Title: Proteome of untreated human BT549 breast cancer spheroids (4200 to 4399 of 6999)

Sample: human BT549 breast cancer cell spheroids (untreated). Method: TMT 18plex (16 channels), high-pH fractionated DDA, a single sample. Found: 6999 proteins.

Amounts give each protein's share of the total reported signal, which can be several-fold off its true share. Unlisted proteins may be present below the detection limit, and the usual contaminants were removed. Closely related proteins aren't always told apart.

rank	gene	description	amount (ppm)
4200	NECTIN1	Nectin-1	23
4201	RHOT2	Mitochondrial Rho GTPase 2	23
4202	TACC3	Transforming acidic coiled-coil-containing protein 3	23
4203	NUDT15	Nucleotide triphosphate diphosphatase NUDT15	23
4204	EIF1	Eukaryotic translation initiation factor 1	23
4205	VKORC1L1	Vitamin K epoxide reductase complex subunit 1-like protein 1	23
4206	STX17	Syntaxin-17	23
4207	MRPL41	Large ribosomal subunit protein mL41	23
4208	MMTAG2	Multiple myeloma tumor-associated protein 2	23
4209	MRGBP	MRG/MORF4L-binding protein	23
4210	ORC3	Origin recognition complex subunit 3	23
4211	TBC1D17	TBC1 domain family member 17	23
4212	MAP7D3	MAP7 domain-containing protein 3	23
4213	RNGTT	mRNA-capping enzyme	23
4214	LEO1	RNA polymerase-associated protein LEO1	22
4215	ARIH2	E3 ubiquitin-protein ligase ARIH2	22
4216	DDX49	Probable ATP-dependent RNA helicase DDX49	22
4217	TGFB1	Transforming growth factor beta-1 proprotein	22
4218	ANTXR1	Anthrax toxin receptor 1	22
4219	POLR3C	DNA-directed RNA polymerase III subunit RPC3	22
4220	LAMA4	Laminin subunit alpha-4	22
4221	CNNM4	Metal transporter CNNM4	22
4222	SMC5	Structural maintenance of chromosomes protein 5	22
4223	UBE2G1	Ubiquitin-conjugating enzyme E2 G1	22
4224	NCAPH2	Condensin-2 complex subunit H2	22
4225	CASP7	Caspase-7	22
4226	LIN7C	Protein lin-7 homolog C	22
4227	EEFSEC	Selenocysteine-specific elongation factor	22
4228	B4GALT4	Beta-1,4-galactosyltransferase 4	22
4229	FAS	Tumor necrosis factor receptor superfamily member 6	22
4230	MALSU1	Mitochondrial assembly of ribosomal large subunit protein 1	22
4231	UBQLN2	Ubiquilin-2	22
4232	POLD2	DNA polymerase delta subunit 2	22
4233	SLC25A29	Mitochondrial basic amino acids transporter	22
4234	SYT5	Synaptotagmin-5	22
4235	ERCC2	General transcription and DNA repair factor IIH helicase subunit XPD	22
4236	SIRPB1	Signal-regulatory protein beta-1 isoform 3	22
4237	ARHGEF28	Rho guanine nucleotide exchange factor 28	22
4238	APOD	Apolipoprotein D	22
4239	TTC9C	Tetratricopeptide repeat protein 9C	22
4240	HDHD2	Haloacid dehalogenase-like hydrolase domain-containing protein 2	22
4241	PHLDA1	Pleckstrin homology-like domain family A member 1	22
4242	SIPA1	Signal-induced proliferation-associated protein 1	22
4243	MAP2K7	Dual specificity mitogen-activated protein kinase kinase 7	22
4244	SPC24	Kinetochore protein Spc24	22
4245	CNTNAP1	Contactin-associated protein 1	22
4246	PFDN5	Prefoldin subunit 5	22
4247	ZFP91	E3 ubiquitin-protein ligase ZFP91	22
4248	NUP43	Nucleoporin Nup43	22
4249	PDZD11	PDZ domain-containing protein 11	22
4250	SORBS3	Vinexin	22
4251	TRIM3	Tripartite motif-containing protein 3	22
4252	DICER1	Endoribonuclease Dicer	22
4253	CTBP1	C-terminal-binding protein 1	22
4254	PLA2G15	Lysosomal phospholipase A and acyltransferase	22
4255	DCTD	Deoxycytidylate deaminase	22
4256	RRP8	Ribosomal RNA-processing protein 8	22
4257	FOCAD	Focadhesin	22
4258	IRF2	Interferon regulatory factor 2	22
4259	HGH1	Protein HGH1 homolog	22
4260	GLMN	Glomulin	22
4261	OSBPL11	Oxysterol-binding protein-related protein 11	22
4262	LIMD1	LIM domain-containing protein 1	22
4263	TOPBP1	DNA topoisomerase 2-binding protein 1	22
4264	VPS72	Vacuolar protein sorting-associated protein 72 homolog	22
4265	DCTN5	Dynactin subunit 5	22
4266	ZFYVE21	Zinc finger FYVE domain-containing protein 21	22
4267	IRF9	Interferon regulatory factor 9	22
4268	ACAD10	Acyl-CoA dehydrogenase family member 10	22
4269	ITGA5	Integrin alpha-5	22
4270	KDM5B	Lysine-specific demethylase 5B	22
4271	TIMM17A	Mitochondrial import inner membrane translocase subunit Tim17-A	22
4272	RASA2	Ras GTPase-activating protein 2	22
4273	RAB24	Ras-related protein Rab-24	22
4274	AP3M2	AP-3 complex subunit mu-2	22
4275	CEPT1	Choline/ethanolaminephosphotransferase 1	21
4276	PHF23	PHD finger protein 23	21
4277	MINPP1	Multiple inositol polyphosphate phosphatase 1	21
4278	CPQ	Carboxypeptidase Q	21
4279	PPIL3	Peptidyl-prolyl cis-trans isomerase-like 3	21
4280	MYCBP2	E3 ubiquitin-protein ligase MYCBP2	21
4281	INTS7	Integrator complex subunit 7	21
4282	PIK3C3	Phosphatidylinositol 3-kinase catalytic subunit type 3	21
4283	TRIP4	Activating signal cointegrator 1	21
4284	SETX	Probable helicase senataxin	21
4285	POLR3D	DNA-directed RNA polymerase III subunit RPC4	21
4286	MAEA	E3 ubiquitin-protein transferase MAEA	21
4287	PKN1	Serine/threonine-protein kinase N1	21
4288	HLA-E	HLA class I histocompatibility antigen, alpha chain E	21
4289	ANK3	Ankyrin-3	21
4290	SPC25	Kinetochore protein Spc25	21
4291	BAG4	BAG family molecular chaperone regulator 4	21
4292	ZNF24	Zinc finger protein 24	21
4293	BECN1	Beclin-1	21
4294	PPIL2	RING-type E3 ubiquitin-protein ligase PPIL2	21
4295	SUMF1	Formylglycine-generating enzyme	21
4296	AXL	Tyrosine-protein kinase receptor UFO	21
4297	DCAF1	DDB1- and CUL4-associated factor 1	21
4298	CEP290	Centrosomal protein of 290 kDa	21
4299	DIAPH3	Protein diaphanous homolog 3	21
4300	MTMR12	Myotubularin-related protein 12	21
4301	HTRA2	Serine protease HTRA2, mitochondrial	21
4302	MED16	Mediator of RNA polymerase II transcription subunit 16	21
4303	KDELR2	ER lumen protein-retaining receptor 2	21
4304	WDR46	WD repeat-containing protein 46	21
4305	FBXO6	F-box only protein 6	21
4306	MTARC2	Mitochondrial amidoxime reducing component 2	21
4307	SLC25A17	Peroxisomal membrane protein PMP34	21
4308	PRKAB2	5'-AMP-activated protein kinase subunit beta-2	21
4309	TRMT1L	tRNA (guanine(27)-N(2))-dimethyltransferase	21
4310	MEMO1	Protein MEMO1	21
4311	LRATD2	Protein LRATD2	21
4312	DPH5	Diphthine methyl ester synthase	21
4313	LYRM4	LYR motif-containing protein 4	21
4314	AARSD1	Alanyl-tRNA editing protein Aarsd1	21
4315	LIX1L	LIX1-like protein	21
4316	BABAM1	BRISC and BRCA1-A complex member 1	21
4317	DAD1	Dolichyl-diphosphooligosaccharide--protein glycosyltransferase subunit DAD1	21
4318	MT-ND2	NADH-ubiquinone oxidoreductase chain 2	21
4319	AKAP11	A-kinase anchor protein 11	21
4320	HAUS8	HAUS augmin-like complex subunit 8	21
4321	MCUR1	Mitochondrial calcium uniporter regulator 1	21
4322	PLCG2	1-phosphatidylinositol 4,5-bisphosphate phosphodiesterase gamma-2	21
4323	SCD5	Stearoyl-CoA desaturase 5	21
4324	NAA20	N-alpha-acetyltransferase 20	21
4325	PIP5K1C	Phosphatidylinositol 4-phosphate 5-kinase type-1 gamma	21
4326	IMP4	U3 small nucleolar ribonucleoprotein protein IMP4	21
4327	CTSC	Dipeptidyl peptidase 1	21
4328	SLC27A3	Long-chain fatty acid transport protein 3	21
4329	CIAO1	Probable cytosolic iron-sulfur protein assembly protein CIAO1	21
4330	MRFAP1	MORF4 family-associated protein 1	21
4331	EPB41	Protein 4.1	21
4332	PPFIA3	Liprin-alpha-3	21
4333	CCDC40	Coiled-coil domain-containing protein 40	21
4334	MGAT4B	Alpha-1,3-mannosyl-glycoprotein 4-beta-N-acetylglucosaminyltransferase B	21
4335	LYRM7	Complex III assembly factor LYRM7	21
4336	BOLA3	BolA-like protein 3	21
4337	LDLRAP1	Low density lipoprotein receptor adapter protein 1	21
4338	ASAP2	Arf-GAP with SH3 domain, ANK repeat and PH domain-containing protein 2	21
4339	POP4	Ribonuclease P protein subunit p29	21
4340	DECR2	Peroxisomal 2,4-dienoyl-CoA reductase [(3E)-enoyl-CoA-producing]	21
4341	DDHD2	Triacylglycerol hydrolase DDHD2	21
4342	PXMP2	Peroxisomal membrane protein 2	21
4343	WDR45	WD repeat domain phosphoinositide-interacting protein 4	21
4344	RIOK2	Serine/threonine-protein kinase RIO2	21
4345	CTSF	Cathepsin F	21
4346	SNU13	NHP2-like protein 1	21
4347	CDK19	Cyclin-dependent kinase 19	21
4348	MAD2L2	Mitotic spindle assembly checkpoint protein MAD2B	21
4349	CROCC	Rootletin	21
4350	CCDC168	Leucine-rich repeat transmembrane protein CCDC168	21
4351	CHM	Rab proteins geranylgeranyltransferase component A 1	21
4352	SPPL2B	Signal peptide peptidase-like 2B	21
4353	LRWD1	Leucine-rich repeat and WD repeat-containing protein 1	21
4354	FIBP	Acidic fibroblast growth factor intracellular-binding protein	21
4355	POLR2L	DNA-directed RNA polymerases I, II, and III subunit RPABC5	21
4356	BABAM2	BRISC and BRCA1-A complex member 2	21
4357	MRPS24	Small ribosomal subunit protein uS3m	21
4358	NTAQ1	Protein N-terminal glutamine amidohydrolase	21
4359	PIAS3	E3 SUMO-protein ligase PIAS3	21
4360	EVL	Ena/VASP-like protein	21
4361	PCBP3	Poly(rC)-binding protein 3	21
4362	MRPL35	Large ribosomal subunit protein bL35m	21
4363	WIPF2	WAS/WASL-interacting protein family member 2	21
4364	GTF3C3	General transcription factor 3C polypeptide 3	21
4365	NDUFB8	NADH dehydrogenase [ubiquinone] 1 beta subcomplex subunit 8, mitochondrial	21
4366	TUT7	Terminal uridylyltransferase 7	21
4367	SMCO4	Single-pass membrane and coiled-coil domain-containing protein 4	20
4368	UGCG	Ceramide glucosyltransferase	20
4369	FAHD2A	Oxaloacetate tautomerase FAHD2A, mitochondrial	20
4370	PRCP	Lysosomal Pro-X carboxypeptidase	20
4371	PAXX	Protein PAXX	20
4372	FAM83B	Protein FAM83B	20
4373	SMN1	Survival motor neuron protein	20
4374	PRKACB	cAMP-dependent protein kinase catalytic subunit beta	20
4375	SPG7	Mitochondrial inner membrane m-AAA protease component paraplegin	20
4376	ATP6V0A2	V-type proton ATPase 116 kDa subunit a 2	20
4377	CSNK1E	Casein kinase I isoform epsilon	20
4378	STK25	Serine/threonine-protein kinase 25	20
4379	MPDZ	Multiple PDZ domain protein	20
4380	PLEKHB2	Pleckstrin homology domain-containing family B member 2	20
4381	RAB43	Ras-related protein Rab-43	20
4382	MFN1	Mitofusin-1	20
4383	FADD	FAS-associated death domain protein	20
4384	RUNX2	Runt-related transcription factor 2	20
4385	NME7	Nucleoside diphosphate kinase homolog 7	20
4386	PNKP	Bifunctional polynucleotide phosphatase/kinase	20
4387	LENG1	Leukocyte receptor cluster member 1	20
4388	AVEN	Cell death regulator Aven	20
4389	IPO8	Importin-8	20
4390	C1orf50	Uncharacterized protein C1orf50	20
4391	RAP2C	Ras-related protein Rap-2c	20
4392	ASB6	Ankyrin repeat and SOCS box protein 6	20
4393	DOCK10	Dedicator of cytokinesis protein 10	20
4394	HEATR5A	HEAT repeat-containing protein 5A	20
4395	RAPH1	Ras-associated and pleckstrin homology domains-containing protein 1	20
4396	DHRS7	Dehydrogenase/reductase SDR family member 7	20
4397	MED23	Mediator of RNA polymerase II transcription subunit 23	20
4398	ALAS1	5-aminolevulinate synthase, non-specific, mitochondrial	20
4399	ABRAXAS1	BRCA1-A complex subunit Abraxas 1	20